# PF3D7_0934100 (DNA 5'-3' helicase), Plasmodium falciparum

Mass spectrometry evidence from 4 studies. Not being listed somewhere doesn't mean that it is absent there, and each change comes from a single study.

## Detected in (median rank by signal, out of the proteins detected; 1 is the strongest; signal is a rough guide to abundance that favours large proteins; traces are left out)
• gametocytes — no. 1600 of 4300 (1 study)
• asexual blood stage (Plasmodium falciparum with Homo sapiens) — no. 1900 of 5900 (1 study)
• cultured cells — no. 2100 of 3800 (2 studies, 1800 to 2300)

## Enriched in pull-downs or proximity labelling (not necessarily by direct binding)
• PfSAMS-GFP-BirA pull-down vs wild-type NF54 control pull-down, in streptavidin pull-downs from schizont-stage Plasmodium falciparum NF54 parasites cultured in human erythrocytes: quantified only in PfSAMS BioID (n=3)